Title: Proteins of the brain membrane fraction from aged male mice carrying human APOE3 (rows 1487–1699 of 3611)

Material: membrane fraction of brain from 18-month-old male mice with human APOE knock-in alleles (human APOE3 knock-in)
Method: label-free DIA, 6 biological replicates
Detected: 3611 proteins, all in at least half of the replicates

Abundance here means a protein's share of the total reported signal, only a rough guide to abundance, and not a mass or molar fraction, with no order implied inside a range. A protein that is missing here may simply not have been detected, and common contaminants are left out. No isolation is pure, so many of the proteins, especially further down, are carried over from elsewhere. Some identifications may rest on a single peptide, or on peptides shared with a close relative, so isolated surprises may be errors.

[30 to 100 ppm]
Gene name	Protein id	Protein name
Acsf2	Q8VCW8	Medium-chain acyl-CoA ligase ACSF2, mitochondrial
Adam11	Q9R1V4	Disintegrin and metalloproteinase domain-containing protein 11
Adck1	Q9D0L4	AarF domain-containing protein kinase 1
Agap2	Q3UHD9	Arf-GAP with GTPase, ANK repeat and PH domain-containing protein 2
Agap3	Q8VHH5	Arf-GAP with GTPase, ANK repeat and PH domain-containing protein 3
Agpat1	O35083	1-acyl-sn-glycerol-3-phosphate acyltransferase alpha
Agpat3	Q9D517	1-acyl-sn-glycerol-3-phosphate acyltransferase gamma
Agpat4	Q8K4X7	1-acyl-sn-glycerol-3-phosphate acyltransferase delta
Ahcy	P50247	Adenosylhomocysteinase
Akap7	Q7TN79	A-kinase anchor protein 7 isoform gamma
Akr1b1	P45376	Aldo-keto reductase family 1 member B1
Aldh1b1	Q9CZS1	Aldehyde dehydrogenase X, mitochondrial
Ankrd63	A2ARS0	Ankyrin repeat domain-containing protein 63
Ap3d1	O54774	AP-3 complex subunit delta-1
Arfgef3	Q3UGY8	Brefeldin A-inhibited guanine nucleotide-exchange protein 3
Arhgap23	Q69ZH9	Rho GTPase-activating protein 23
Arhgap26	Q6ZQ82	Rho GTPase-activating protein 26
Arhgap32	Q811P8	Rho GTPase-activating protein 32
Arhgef4	Q7TNR9	Rho guanine nucleotide exchange factor 4
Armc1	Q9D7A8	Armadillo repeat-containing protein 1
Arrb1	Q8BWG8	Beta-arrestin-1
Asap1	Q9QWY8	Arf-GAP with SH3 domain, ANK repeat and PH domain-containing protein 1
Atl2	Q6PA06	Atlastin-2
Atp6ap2	Q9CYN9	Renin receptor
Bcs1l	Q9CZP5	Mitochondrial chaperone BCS1
Bpnt1	Q9Z0S1	3'(2'),5'-bisphosphate nucleotidase 1
C1qc	Q02105	Complement C1q subcomponent subunit C
Capza1	P47753	F-actin-capping protein subunit alpha-1
Cavin1	O54724	Caveolae-associated protein 1
Cbr3	Q8K354	Carbonyl reductase [NADPH] 3
Cbr4	Q91VT4	3-oxoacyl-[acyl-carrier-protein] reductase
Ccdc127	Q3TC33	Coiled-coil domain-containing protein 127
Ccdc136	Q3TVA9	Coiled-coil domain-containing protein 136
Cdc37	Q61081	Hsp90 co-chaperone Cdc37
Chmp4b	Q9D8B3	Charged multivesicular body protein 4b
Cirbp	P60824	Cold-inducible RNA-binding protein
Cisd2	Q9CQB5	CDGSH iron-sulfur domain-containing protein 2
Clvs1	Q9D4C9	Clavesin-1
Clybl	Q8R4N0	Citramalyl-CoA lyase, mitochondrial
Cndp2	Q9D1A2	Cytosolic non-specific dipeptidase
Cntfr	O88507	Ciliary neurotrophic factor receptor subunit alpha
Col4a1	P02463	Collagen alpha-1(IV) chain
Copa	Q8CIE6	Coatomer subunit alpha
Copb1	Q9JIF7	Coatomer subunit beta
Coq9	Q8K1Z0	Ubiquinone biosynthesis protein COQ9, mitochondrial
Cpt1a	P97742	Carnitine O-palmitoyltransferase 1, liver isoform
Crocc	Q8CJ40	Rootletin
Csnk2b	P67871	Casein kinase II subunit beta
Cst3	P21460	Cystatin-C
Ctsb	P10605	Cathepsin B
Cuta	Q9CQ89	Protein CutA
Cyp46a1	Q9WVK8	Cholesterol 24-hydroxylase
Daam2	Q80U19	Disheveled-associated activator of morphogenesis 2
Dao	P18894	D-amino-acid oxidase
Dbnl	Q62418	Drebrin-like protein
Dcaf7	P61963	DDB1- and CUL4-associated factor 7
Ddx6	P54823	Probable ATP-dependent RNA helicase DDX6
Dhodh	O35435	Dihydroorotate dehydrogenase (quinone), mitochondrial
Diras1	Q91Z61	GTP-binding protein Di-Ras1
Dnajb2	Q9QYI5	DnaJ homolog subfamily B member 2
Eci1	P42125	Enoyl-CoA delta isomerase 1, mitochondrial
Eci2	Q9WUR2	Enoyl-CoA delta isomerase 2
Eftud2	O08810	116 kDa U5 small nuclear ribonucleoprotein component
Eif3f	Q9DCH4	Eukaryotic translation initiation factor 3 subunit F
Eif3j1	Q3UGC7	Eukaryotic translation initiation factor 3 subunit J-A
Elob	P62869	Elongin-B
Epha4	Q03137	Ephrin type-A receptor 4
Esd	Q9R0P3	S-formylglutathione hydrolase
Ethe1	Q9DCM0	Persulfide dioxygenase ETHE1, mitochondrial
Exoc6b	A6H5Z3	Exocyst complex component 6B
Exoc7	O35250	Exocyst complex component 7
F3	P20352	Tissue factor
Faah	O08914	Fatty-acid amide hydrolase 1
Fbl	P35550	rRNA 2'-O-methyltransferase fibrillarin
Fmnl2	A2APV2	Formin-like protein 2
Fnbp1l	Q8K012	Formin-binding protein 1-like
Folh1	O35409	Glutamate carboxypeptidase 2
Fsd1	Q7TPM6	Fibronectin type III and SPRY domain-containing protein 1
Ftl1	P29391	Ferritin light chain 1
Gcsh	Q91WK5	Glycine cleavage system H protein, mitochondrial
Gps1	Q99LD4	COP9 signalosome complex subunit 1
Gpsm1	Q6IR34	G-protein-signaling modulator 1
Gpx1	P11352	Glutathione peroxidase 1
Grb2	Q60631	Growth factor receptor-bound protein 2
Grhpr	Q91Z53	Glyoxylate reductase/hydroxypyruvate reductase
Gria4	Q9Z2W8	Glutamate receptor 4
Grin2b	Q01097	Glutamate receptor ionotropic, NMDA 2B
Grpel1	Q99LP6	GrpE protein homolog 1, mitochondrial
Gsk3a	Q2NL51	Glycogen synthase kinase-3 alpha
Gucy1b1	O54865	Guanylate cyclase soluble subunit beta-1
H1-1	P43275	Histone H1.1
Hagh	Q99KB8	Hydroxyacylglutathione hydrolase, mitochondrial
Hapln4	Q80WM4	Hyaluronan and proteoglycan link protein 4
Hdhd2	Q3UGR5	Haloacid dehalogenase-like hydrolase domain-containing protein 2
Hexb	P20060	Beta-hexosaminidase subunit beta
Hibch	Q8QZS1	3-hydroxyisobutyryl-CoA hydrolase, mitochondrial
Hmgb1	P63158	High mobility group protein B1
Hmgcl	P38060	Hydroxymethylglutaryl-CoA lyase, mitochondrial
Hpcal4	Q8BGZ1	Hippocalcin-like protein 4
Hsd17b8	P50171	(3R)-3-hydroxyacyl-CoA dehydrogenase
Hsdl1	Q8BTX9	Inactive hydroxysteroid dehydrogenase-like protein 1
Htra1	Q9R118	Serine protease HTRA1
Ipo5	Q8BKC5	Importin-5
Isca2	Q9DCB8	Iron-sulfur cluster assembly 2 homolog, mitochondrial
Kcna6	Q61923	Potassium voltage-gated channel subfamily A member 6
Kiaa1549	Q68FD9	UPF0606 protein KIAA1549
Kiaa1671	Q8BRV5	Uncharacterized protein KIAA1671
Ktn1	Q61595	Kinectin
Lamtor5	Q9D1L9	Ragulator complex protein LAMTOR5
Letmd1	Q924L1	LETM1 domain-containing protein 1
Lnpk	Q7TQ95	Endoplasmic reticulum junction formation protein lunapark
Lypla2	Q9WTL7	Acyl-protein thioesterase 2
Madd	Q80U28	MAP kinase-activating death domain protein
Map1s	Q8C052	Microtubule-associated protein 1S
Map7d1	A2AJI0	MAP7 domain-containing protein 1
Mapre2	Q8R001	Microtubule-associated protein RP/EB family member 2
Mccc2	Q3ULD5	Methylcrotonoyl-CoA carboxylase beta chain, mitochondrial
Mcts1	Q9DB27	Malignant T-cell-amplified sequence 1
Mpdu1	Q9R0Q9	Mannose-P-dolichol utilization defect 1 protein
Nap1l4	Q78ZA7	Nucleosome assembly protein 1-like 4
Ndel1	Q9ERR1	Nuclear distribution protein nudE-like 1
Neo1	P97798	Neogenin
Nid1	P10493	Nidogen-1
Nme2	Q01768	Nucleoside diphosphate kinase B
Nme3	Q9WV85	Nucleoside diphosphate kinase 3
Nop56	Q9D6Z1	Nucleolar protein 56
Ntrk2	P15209	BDNF/NT-3 growth factors receptor
Nudc	O35685	Nuclear migration protein nudC
Nudt21	Q9CQF3	Cleavage and polyadenylation specificity factor subunit 5
Nudt3	Q9JI46	Diphosphoinositol polyphosphate phosphohydrolase 1
Pa2g4	P50580	Proliferation-associated protein 2G4
Pdap1	Q3UHX2	28 kDa heat- and acid-stable phosphoprotein
Pdia4	P08003	Protein disulfide-isomerase A4
Pdk1	Q8BFP9	[Pyruvate dehydrogenase (acetyl-transferring)] kinase isozyme 1, mitochondrial
Picalm	Q7M6Y3	Phosphatidylinositol-binding clathrin assembly protein
Pkp4	Q68FH0	Plakophilin-4
Ppfia2	Q8BSS9	Liprin-alpha-2
Ppp1r1b	Q60829	Protein phosphatase 1 regulatory subunit 1B
Ppp2r1b	Q7TNP2	Serine/threonine-protein phosphatase 2A 65 kDa regulatory subunit A beta isoform
Ppp6r2	Q8R3Q2	Serine/threonine-protein phosphatase 6 regulatory subunit 2
Pptc7	Q6NVE9	Protein phosphatase PTC7 homolog
Prpf19	Q99KP6	Pre-mRNA-processing factor 19
Prxl2b	Q9DB60	Prostamide/prostaglandin F synthase
Psma5	Q9Z2U1	Proteasome subunit alpha type-5
Psmc3	O88685	26S proteasome regulatory subunit 6A
Psmc6	P62334	26S proteasome regulatory subunit 10B
Ptgds	O09114	Prostaglandin-H2 D-isomerase
Ptprn2	P80560	Receptor-type tyrosine-protein phosphatase N2
Puf60	Q3UEB3	Poly(U)-binding-splicing factor PUF60
Purb	O35295	Transcriptional regulator protein Pur-beta
Rab11fip5	Q8R361	Rab11 family-interacting protein 5
Rab12	P35283	Ras-related protein Rab-12
Rab33b	O35963	Ras-related protein Rab-33B
Rabif	Q91X96	Guanine nucleotide exchange factor MSS4
Rack1	P68040	Small ribosomal subunit protein RACK1
Ralb	Q9JIW9	Ras-related protein Ral-B
Rbm39	Q8VH51	RNA-binding protein 39
Rdh14	Q9ERI6	Retinol dehydrogenase 14
Rdx	P26043	Radixin
Rheb	Q921J2	GTP-binding protein Rheb
Rimbp2	Q80U40	RIMS-binding protein 2
Rims3	Q80U57	Regulating synaptic membrane exocytosis protein 3
Rock2	P70336	Rho-associated protein kinase 2
Rpl19	P84099	Large ribosomal subunit protein eL19
Rpl21	O09167	Large ribosomal subunit protein eL21
Rpl3	P27659	Large ribosomal subunit protein uL3
Rpl30	P62889	Large ribosomal subunit protein eL30
Rprd1a	Q8VDS4	Regulation of nuclear pre-mRNA domain-containing protein 1A
Rps19	Q9CZX8	Small ribosomal subunit protein eS19
Rps3a	P97351	Small ribosomal subunit protein eS1
Rps4x	P62702	Small ribosomal subunit protein eS4
Rtcb	Q99LF4	RNA-splicing ligase RtcB homolog
Ruvbl2	Q9WTM5	RuvB-like 2
Sarnp	Q9D1J3	SAP domain-containing ribonucleoprotein
Sdr39u1	Q5M8N4	Epimerase family protein SDR39U1
Serpinb1a	Q9D154	Leukocyte elastase inhibitor A
Sf1	Q64213	Splicing factor 1
Sf3b2	Q3UJB0	Splicing factor 3B subunit 2
Shisa7	Q8C3Q5	Protein shisa-7
Sipa1l1	Q8C0T5	Signal-induced proliferation-associated 1-like protein 1
Slc12a6	Q924N4	Solute carrier family 12 member 6
Slc12a9	Q99MR3	Solute carrier family 12 member 9
Slc24a4	Q8CGQ8	Sodium/potassium/calcium exchanger 4
Slc27a1	Q60714	Long-chain fatty acid transport protein 1
Smap2	Q7TN29	Stromal membrane-associated protein 2
Smpd3	Q9JJY3	Sphingomyelin phosphodiesterase 3
Snap23	O09044	Synaptosomal-associated protein 23
Snrpa	Q62189	U1 small nuclear ribonucleoprotein A
Snrpa1	P57784	U2 small nuclear ribonucleoprotein A'
Sntb2	Q61235	Beta-2-syntrophin
Snx12	O70493	Sorting nexin-12
Snx3	O70492	Sorting nexin-3
Sort1	Q6PHU5	Sortilin
Srr	Q9QZX7	Serine racemase
Stk39	Q9Z1W9	STE20/SPS1-related proline-alanine-rich protein kinase
Strap	Q9Z1Z2	Serine-threonine kinase receptor-associated protein
Strn3	Q9ERG2	Striatin-3
Stx4	P70452	Syntaxin-4
Svip	Q3UZP4	Small VCP/p97-interacting protein
Tfam	P40630	Transcription factor A, mitochondrial
Timm8a2	Q4FZG7	Putative mitochondrial import inner membrane translocase subunit Tim8 A-B
Tmem163	Q8C996	Transmembrane protein 163
Tomm6	Q9CQN3	Mitochondrial import receptor subunit TOM6 homolog
Trim3	Q9R1R2	Tripartite motif-containing protein 3
Ube2l3	P68037	Ubiquitin-conjugating enzyme E2 L3
Usp14	Q9JMA1	Ubiquitin carboxyl-terminal hydrolase 14
Vac14	Q80WQ2	Protein VAC14 homolog
Vcl	Q64727	Vinculin
Vps11	Q91W86	Vacuolar protein sorting-associated protein 11 homolog
Vps13a	Q5H8C4	Intermembrane lipid transfer protein VPS13A
Vps18	Q8R307	Vacuolar protein sorting-associated protein 18 homolog
Vps45	P97390	Vacuolar protein sorting-associated protein 45
Wdr47	Q8CGF6	WD repeat-containing protein 47